**Metabolites identified in human urine by positive-mode reversed-phase LC-MS/MS**

A midstream urine sample from a single volunteer was centrifuged to remove cells, then analysed untreated and after passage through a 10 kDa filter, with both the small-molecule filtrate and the protein-rich retained residue examined. The aim was to test whether filter-aided sample preparation, normally used only to prepare proteins for proteomics, can also yield a usable metabolite fraction from the same urine. Compounds were named by matching fragment spectra to reference libraries.

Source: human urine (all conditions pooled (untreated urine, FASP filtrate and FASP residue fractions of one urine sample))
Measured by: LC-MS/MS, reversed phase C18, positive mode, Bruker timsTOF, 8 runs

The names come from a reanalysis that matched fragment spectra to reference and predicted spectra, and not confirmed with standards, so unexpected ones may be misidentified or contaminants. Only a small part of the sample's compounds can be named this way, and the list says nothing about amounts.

N-Acetylcarnosine  identified in 8 of 8 runs
N6-Succinyladenosine  identified in 8 of 8 runs
Phenylacetylglutamine  identified in 8 of 8 runs
Hypaphorine  identified in 7 of 8 runs
N1-Methyl-2-pyridone-5-carboxamide  identified in 6 of 8 runs
Cyclo(His-Pro)  identified in 5 of 8 runs
Glutamine  identified in 3 of 8 runs
1-Methylinosine  identified in 2 of 8 runs
1-Methylxanthine  identified in 2 of 8 runs
Adenosine  identified in 2 of 8 runs
CAR 2:0  identified in 2 of 8 runs
N2,N2-Dimethylguanosine  identified in 2 of 8 runs
N6,N6,N6-Trimethyllysine  identified in 2 of 8 runs
S-Adenosylhomocysteine  identified in 2 of 8 runs
Tryptophan  identified in 2 of 8 runs

Several identifications are modified nucleosides such as N6-succinyladenosine, 1-methylinosine and N2,N2-dimethylguanosine, which are excreted as end products of RNA and purine turnover. Phenylacetylglutamine derives from gut-microbial metabolism of phenylalanine, N1-methyl-2-pyridone-5-carboxamide is a niacin breakdown product, and hypaphorine usually reflects diet, for example legumes. All compounds come from one person's urine, so diet and individual metabolism shape which ones appear.